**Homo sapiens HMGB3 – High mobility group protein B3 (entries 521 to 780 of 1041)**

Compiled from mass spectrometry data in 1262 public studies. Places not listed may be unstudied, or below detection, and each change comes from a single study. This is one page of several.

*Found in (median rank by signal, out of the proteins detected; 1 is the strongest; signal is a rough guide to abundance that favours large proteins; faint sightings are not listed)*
BT40 cells  rank 1600 of 4600 (1 study)
pancreatic stellate cells  rank 1500 of 4200 (1 study)
AsPC-1 cells  rank 1700 of 5300 (2 studies, 1300 to 2100)
WM239A cells  rank 2000 of 7200 (1 study)
H1688 cells  rank 1100 of 2200 (1 study)
HSC-6 cells  rank 1300 of 3200 (1 study)
DKFZ-BT40 cells  rank 1800 of 5600 (1 study)
LM3 cells  rank 1700 of 5300 (1 study)
skin fibroblasts  rank 1600 of 4500 (6 studies, 1200 to 2200)
peripheral blood mononuclear cells  rank 1900 of 5900 (5 studies, 330 to 3600)
LN-229 cells  rank 1300 of 2900 (1 study)
HSMM-C3 cells  rank 1500 of 4100 (1 study)
iPSC-derived endothelial cells  rank 2000 of 6700 (1 study)
podocytes  rank 1200 of 2700 (2 studies, 1100 to 1400)
vertebra bone marrow  rank 1800 of 5400 (1 study)
pancreatic islets  rank 1800 of 5200 (2 studies, 1400 to 2100)
HPAC cells  rank 1100 of 2000 (1 study)
induced regulatory T cells  rank 1400 of 3500 (1 study)
rectal cancer  rank 1500 of 4000 (1 study)
urothelial tumoroids  rank 1500 of 3800 (1 study)
OV231 cells  rank 2100 of 7200 (1 study)
nasal epithelium ALI culture (Homo sapiens with Severe acute respiratory syndrome coronavirus 2)  rank 1600 of 4300 (1 study)
D283 Med cells  rank 2400 of 9600 (1 study)
BPH1 cells  rank 980 of 1600 (1 study)
QH cells  rank 1500 of 3500 (1 study)
ascending colon  rank 1200 of 2300 (1 study)
iPSC-derived neural stem cells  rank 960 of 1500 (1 study)
nasal epithelium ALI culture  rank 1600 of 4300 (1 study)
U-87 MG cells  rank 1800 of 5200 (4 studies, 1500 to 2300)
Caki-1 cells  rank 1300 of 2800 (2 studies, 1200 to 1400)
dental pulp stem cells  rank 1600 of 4400 (1 study)
monocyte-derived mature dendritic cells  rank 1600 of 3900 (1 study)
MDA-MB-231-LM2 cells  rank 1900 of 5600 (1 study)
pericytes  rank 2000 of 6500 (1 study)
blood  rank 1500 of 3400 (1 study)
melanoma  rank 2200 of 7300 (3 studies, 1600 to 4100)
mature monocyte-derived dendritic cells (Homo sapiens with human herpesvirus 1)  rank 1600 of 3800 (1 study)
mesenchymal stem cells  rank 2100 of 6900 (2 studies, 1700 to 2500)
skull  rank 1800 of 5100 (1 study)
NCI-H292 cells  rank 1100 of 2000 (1 study)
internal thoracic artery endothelial cells  rank 1400 of 3000 (1 study)
bone marrow mesenchymal stem cells  rank 1900 of 5500 (2 studies, 1600 to 2200)
SUIT-2.028 cells  rank 1100 of 1700 (1 study)
SUIT-2 cells  rank 1200 of 2300 (2 studies)
monocyte-derived mature dendritic cells (Homo sapiens with Human alphaherpesvirus 2)  rank 1600 of 3900 (1 study)
jejunal enterocytes  rank 2000 of 6200 (1 study)
amniotic fluid cells  rank 1200 of 2200 (2 studies, 1000 to 1400)
ECRF24 cells  rank 1500 of 3300 (1 study)
ovarian carcinoma  rank 1700 of 4400 (1 study)
epithelium overlying fibroblastic foci  rank 1300 of 2500 (1 study)
MUTZ-3 cells  rank 1700 of 4200 (1 study)
retinal pigment epithelium  rank 2200 of 7100 (1 study)
JeKo-1 cells  rank 1900 of 5500 (1 study)
QBI-293 cells  rank 2200 of 7000 (1 study)
T2 cells  rank 1800 of 4700 (1 study)
NB1 cells  rank 2400 of 8300 (2 studies, 220 to 4500)
cardiac microtissue  rank 1500 of 3300 (1 study)
brain  rank 1900 of 5500 (2 studies, 1600 to 2300)
CD4+ T cells  rank 2300 of 7700 (2 studies, 310 to 4300)
PL45 cells  rank 1300 of 2500 (1 study)
bone marrow leukemic blasts  rank 1200 of 2200 (1 study)
THP-1 macrophages (Homo sapiens with Vaccinia virus)  rank 2200 of 7200 (1 study)
NCI-H838 cells  rank 1500 of 3100 (1 study)
uterine fluid  rank 1300 of 2400 (1 study)
BJ-5ta cells  rank 2100 of 6400 (1 study)
skin organoid epidermis  rank 2200 of 7100 (1 study)
WM-266-4 cells  rank 1300 of 2500 (1 study)
UT-7 cells  rank 2000 of 5900 (1 study)
peripheral blood leukemia cells  rank 2000 of 5600 (3 studies, 1400 to 2100)
monocyte-derived mature dendritic cells (Homo sapiens with Human alphaherpesvirus 1)  rank 1600 of 3900 (1 study)
left ventricle  rank 2200 of 6700 (2 studies, 1900 to 2500)
trophectoderm stem cells  rank 1500 of 3000 (1 study)
SD-1 cells  rank 2000 of 5700 (1 study)
stratum corneum  rank 1600 of 3500 (1 study)
adrenal gland  rank 2200 of 6900 (2 studies, 1700 to 2800)
iPSC-derived microglia  rank 2200 of 6500 (3 studies, 2000 to 2300)
iPSC-derived neural stem cells (Homo sapiens with Zika virus)  rank 1000 of 1500 (1 study)
colon goblet cells  rank 2200 of 6800 (1 study)
urothelial cells  rank 2400 of 7500 (1 study)
Caki-2 cells  rank 1600 of 3300 (1 study)
colon  rank 1800 of 4300 (5 studies, 150 to 2400)
A-498 cells  rank 2000 of 5300 (2 studies, 1500 to 2500)
liver  rank 1900 of 4800 (15 studies, middle half 1600 to 2300)
urothelial cells (Homo sapiens with BK polyomavirus)  rank 2400 of 7500 (1 study)
TEX cells  rank 2300 of 6800 (1 study)
DKFZ-BT66 cells  rank 2100 of 5700 (1 study)
Patu-T cells  rank 1500 of 2800 (1 study)
skin  rank 1900 of 4700 (5 studies, 1600 to 2100)
H226 cells  rank 1600 of 3100 (1 study)
cytotrophoblast progenitor cells  rank 1600 of 2900 (1 study)
bone marrow plasma cells  rank 2000 of 4900 (2 studies, 1800 to 2200)
astrocytes (Homo sapiens with Human immunodeficiency virus 1 with Severe acute respiratory syndrome coronavirus 2)  rank 2200 of 5600 (1 study)
acute myeloid leukemia cells  rank 1900 of 4300 (1 study)
HepaRG cells  rank 1200 of 1800 (1 study)
metastatic tumor  rank 1300 of 2100 (1 study)
RERF-LC-KJ cells  rank 1700 of 3300 (1 study)
testis  rank 2200 of 5700 (1 study)
KGN cells  rank 1900 of 4100 (3 studies, 1600 to 2100)
mature monocyte-derived dendritic cells (Homo sapiens with human herpesvirus 2)  rank 1800 of 3800 (1 study)
enteroids  rank 2300 of 6300 (1 study)
UM-UC-3 cells  rank 1900 of 4100 (2 studies, 1600 to 2200)
B cells  rank 2000 of 4400 (2 studies, 580 to 3400)
KG-1 cells  rank 2300 of 6000 (1 study)
colon mucosa  rank 1900 of 4200 (1 study)
hippocampal graft (Homo sapiens with Mus musculus)  rank 2600 of 7600 (1 study)
urinary bladder  rank 2000 of 4600 (1 study)
high-grade glioma  rank 1500 of 2300 (1 study)
HFFF2 cells (Homo sapiens with Human betaherpesvirus 5)  rank 2500 of 6800 (1 study)
intestinal organoid monolayers (Homo sapiens with microbial community)  rank 2400 of 6300 (1 study)
peripheral blood AML blasts  rank 2300 of 5500 (1 study)
lymphoblastoid cells  rank 1800 of 3600 (2 studies, 1500 to 2100)
KCNR cells  rank 2900 of 8700 (1 study)
HepAD38 cells  rank 2000 of 4400 (1 study)
epidermal keratinocytes  rank 1600 of 2600 (2 studies, 800 to 2300)
adipose-derived stem cells  rank 1700 of 3100 (1 study)
astrocytes (Homo sapiens with Severe acute respiratory syndrome coronavirus 2)  rank 2300 of 5600 (1 study)
Hs 766T cells  rank 1500 of 2400 (2 studies, 1300 to 1700)
AC16 cells  rank 2500 of 6500 (2 studies, 1500 to 3500)
ileum  rank 1800 of 3500 (1 study)
HFF-1 cells (Homo sapiens with Human betaherpesvirus 5)  rank 2200 of 5100 (1 study)
cancer-associated fibroblasts  rank 2600 of 6700 (2 studies, 2500 to 2600)
hepatocyte spheroids  rank 1800 of 3200 (3 studies, 1600 to 2100)
PC-3 and PC-3M cells  rank 1600 of 2600 (1 study)
bronchoalveolar lavage fluid  rank 1800 of 3300 (2 studies, 660 to 3000)
tonsil  rank 2300 of 5000 (1 study)
exocrine pancreas  rank 2500 of 5800 (2 studies, 2100 to 2800)
UPMD2 cells  rank 1800 of 3200 (1 study)
epidermis  rank 1700 of 2600 (1 study)
synovial fibroblasts  rank 2100 of 4100 (2 studies, 560 to 3600)
mammary xenograft tumor (Homo sapiens with Mus musculus)  rank 3000 of 8100 (1 study)
urothelial tumor cells  rank 2000 of 3700 (1 study)
HFFF2 cells  rank 2700 of 6700 (1 study)
skin-derived mast cells  rank 2200 of 4100 (1 study)
regulatory T cells  rank 1900 of 3100 (1 study)
hepatocytes  rank 2200 of 4300 (6 studies, 950 to 3200)
kidney tubular epithelial cells  rank 3300 of 9200 (1 study)
olfactory mucosa  rank 2000 of 3300 (1 study)
iPSC-derived cardioids  rank 2300 of 4600 (1 study)
skeletal muscle fibers  rank 2000 of 3200 (1 study)
JJN-3 cells  rank 3200 of 8400 (1 study)
bone marrow mesenchymal progenitor cells  rank 2100 of 3500 (1 study)
tumor pericytes  rank 2600 of 5600 (1 study)
Capan-2 cells  rank 2100 of 3600 (2 studies, 1500 to 2800)
SiHa cells (Homo sapiens with Human papillomavirus type 16)  rank 2200 of 3900 (1 study)
MAST109 cells  rank 3400 of 8700 (1 study)
renal proximal tubular epithelial cells (Homo sapiens with BK polyomavirus)  rank 3100 of 7500 (1 study)
monocyte-derived macrophages  rank 2800 of 5800 (5 studies, 1500 to 3800)
renal proximal tubular epithelial cells  rank 3200 of 7500 (1 study)
pancreatic tumor  rank 3400 of 8200 (2 studies, 2800 to 4000)
pancreas  rank 3000 of 6300 (2 studies, 2800 to 3100)
ACHN cells  rank 2200 of 3400 (1 study)
glioblastoma primary cells  rank 2100 of 3200 (1 study)
HFF-1 cells (Homo sapiens with Monkeypox virus)  rank 2100 of 3000 (1 study)
heart left ventricle  rank 2900 of 5600 (2 studies, 970 to 4800)
foreskin fibroblasts  rank 2700 of 4900 (2 studies, 1100 to 4300)
cardiac fibroblasts  rank 2500 of 3900 (1 study)
liver spheroids  rank 3100 of 5900 (1 study)
OMM2.3 cells  rank 2300 of 3300 (1 study)
induced hepatocytes  rank 3100 of 5900 (1 study)
thoracic aorta  rank 3400 of 6800 (1 study)
HPNE cells  rank 2900 of 4900 (1 study)
kidney  rank 2800 of 4500 (1 study)
dentate gyrus  rank 3000 of 4900 (1 study)
retina  rank 2800 of 4100 (2 studies, 1400 to 4100)
intestinal epithelial cell monolayers  rank 3200 of 5500 (1 study)
CD4+CCR6+ T cells  rank 3100 of 5000 (1 study)
HCCLM3 cells  rank 3400 of 5800 (1 study)
bone marrow mesenchymal stromal cells  rank 3500 of 5800 (1 study)
LNCaP AI cells  rank 3800 of 6700 (1 study)
Mast97 cells  rank 4400 of 8700 (1 study)
Hs 578T cells  rank 3600 of 5800 (1 study)
Burkitt lymphoma tumor  rank 3400 of 4900 (1 study)
kidney cortex  rank 3800 of 6200 (1 study)
pleura  rank 3600 of 5500 (1 study)
cerebral cortex  rank 3700 of 5600 (3 studies, 500 to 3900)
memory T cells  rank 3700 of 5500 (1 study)
N/TERT-1 keratinocytes  rank 4200 of 6900 (1 study)
ME-1 cells  rank 3800 of 5800 (1 study)
K029A cells  rank 4200 of 6600 (1 study)
prefrontal cortex  rank 4800 of 8500 (1 study)
proximal tubular epithelial cells  rank 4300 of 6400 (1 study)
iPSC-derived retinal pigment epithelium  rank 4800 of 7600 (1 study)

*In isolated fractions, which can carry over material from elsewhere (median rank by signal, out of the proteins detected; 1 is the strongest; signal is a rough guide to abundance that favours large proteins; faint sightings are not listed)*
MDA-MB-231 cells, perchloric acid-soluble fraction  rank 6 of 540 (1 study)
BEAS-2B cells, nucleus  rank 36 of 3600 (1 study)
T47D cells, mitochondria  rank 42 of 2100 (1 study)
naive pluripotent stem cells, chromatin  rank 85 of 5600 (1 study)
UL3 cells, acid-soluble proteins  rank 24 of 340 (1 study)
MDA-MB-231 cells, mitochondria  rank 72 of 2100 (1 study)
MCF7 cells, membrane and organelle fraction  rank 82 of 1800 (1 study)
BEAS-2B cells, cytoplasm  rank 160 of 3800 (1 study)
MCF-12F cells, mitochondria  rank 130 of 2100 (1 study)
HD-MB03 cells, nucleus  rank 140 of 2200 (1 study)
SW480 cells, culture medium  rank 200 of 3700 (2 studies, 96 to 310)
HCC4018 cells, culture medium  rank 130 of 1500 (1 study)
HCT116 cells, nucleoli  rank 120 of 970 (1 study)
neutrophils, neutrophil extracellular traps  rank 100 of 640 (1 study)
U-87 MG cells, histones  rank 73 of 320 (1 study)
fetal cortex cerebroids, cellular CHAPS-soluble fraction  rank 220 of 2700 (1 study)
HAP1 cells, nucleus  rank 210 of 2400 (1 study)
NCCIT cells, membranes  rank 250 of 3400 (1 study)
kidney organoids, cellular fraction  rank 300 of 4100 (1 study)
HEK293T cells, lysosomes  rank 260 of 2700 (1 study)
neuroblastoma tumoroids, culture medium  rank 180 of 1200 (1 study)
HAP1 cells, mitochondria  rank 270 of 2700 (1 study)
HEK293F cells, microsomes  rank 310 of 3500 (1 study)
BLaER1 cells, chromatin  rank 360 of 4800 (1 study)
SU-DHL-5 cells, chromatin  rank 310 of 3400 (1 study)
THP-1 macrophages, culture medium  rank 190 of 1200 (2 studies, 60 to 310)
KBM-7 cells, chromatin  rank 320 of 3200 (1 study)
MDA-MB-231 cells, nucleus  rank 400 of 4600 (1 study)
spinal microtissues, culture medium  rank 170 of 830 (1 study)
OE21 cells, culture medium  rank 210 of 1200 (1 study)
RPE1 cells, DNA-protein cross-links  rank 280 of 2200 (1 study)
HEK293 cells, extracellular vesicles  rank 170 of 770 (1 study)
Man-13 embryonic stem cells, culture medium  rank 320 of 2300 (1 study)
RL95-2 cells, extracellular vesicles  rank 270 of 1400 (1 study)
HL-60 cells, nucleus  rank 310 of 1900 (1 study)
prostate cancer cells, culture medium  rank 440 of 3600 (2 studies, 200 to 690)
breast cancer cell lines, culture medium  rank 280 of 1500 (1 study)
iPSC-derived cardiomyocytes, culture medium  rank 300 of 1500 (1 study)
MCF7 cells, nucleus  rank 240 of 980 (1 study)
coronary artery endothelial cells, nucleus  rank 260 of 1200 (1 study)
HEK293F cells, cytoplasm  rank 600 of 5700 (1 study)
U2OS cells, nucleus  rank 450 of 3100 (1 study)
PANC-1 cells, culture medium  rank 330 of 1600 (3 studies, 280 to 420)
THP-1 cells, culture medium  rank 370 of 2000 (1 study)
HEK293 cells, nucleus  rank 300 of 1200 (1 study)
iPSC-derived astrocytes, culture medium  rank 480 of 3100 (1 study)
glioblastoma cells, mitochondria-associated membranes  rank 760 of 7500 (1 study)
HNSCC cell lines, culture medium  rank 480 of 3000 (1 study)
kidney organoids, extracellular matrix  rank 520 of 3500 (1 study)
HEK293 cells, nucleoplasm  rank 540 of 3700 (2 studies, 360 to 730)
HCT116 cells, culture medium  rank 440 of 2400 (2 studies, 410 to 460)
MDA-MB-231 cells, culture medium  rank 350 of 1400 (2 studies, 120 to 580)
brain microvascular endothelial cells, extracellular vesicles  rank 510 of 2900 (1 study)
MDA-MB-231 cells, cytosol  rank 630 of 4200 (1 study)
LS1034 cells, culture medium  rank 750 of 5700 (1 study)
HaCaT cells, culture medium  rank 360 of 1300 (1 study)
LoVo cells, culture medium  rank 470 of 2100 (1 study)
retina, extracellular vesicles  rank 370 of 1300 (1 study)
HT-29 cells, culture medium  rank 480 of 2200 (1 study)
HEK293F cells, sucrose cushion pellet  rank 460 of 2000 (1 study)
HEK293F cells, nucleus  rank 740 of 5100 (1 study)
HBEC34-KT cells, culture medium  rank 380 of 1400 (1 study)
pancreatic ductal adenocarcinoma cells, secretome  rank 590 of 3100 (1 study)
Ewing sarcoma xenograft tumors, plasma membrane (Homo sapiens with Mus musculus)  rank 460 of 1800 (1 study)
fibroblasts, nucleus  rank 880 of 6600 (1 study)
fibroblasts, nucleus (Homo sapiens with Murine respirovirus)  rank 880 of 6600 (1 study)
colorectal cancer cell lines, culture medium  rank 720 of 4100 (1 study)
induced pluripotent stem cells, culture medium  rank 450 of 1600 (1 study)
MDS-L cells, nucleus  rank 560 of 2400 (1 study)
HEK293 cells, chromatin  rank 780 of 4500 (1 study)
HEK293 cells, soluble fraction  rank 780 of 4300 (1 study)
SUIT-2 cells, culture medium  rank 530 of 1900 (1 study)
iPSC-derived cardiac fibroblast matrix, decellularized extracellular matrix  rank 920 of 5700 (1 study)
apoptotic bodies, extracellular vesicles  rank 600 of 2200 (1 study)
pancreatic cancer cell lines, cell surface  rank 800 of 3600 (1 study)
KM12L4a cells, culture medium  rank 700 of 2700 (1 study)
HEK293F cells, cytosol  rank 720 of 2900 (1 study)
HEK293 cells, Sarkosyl-soluble fraction  rank 790 of 3300 (1 study)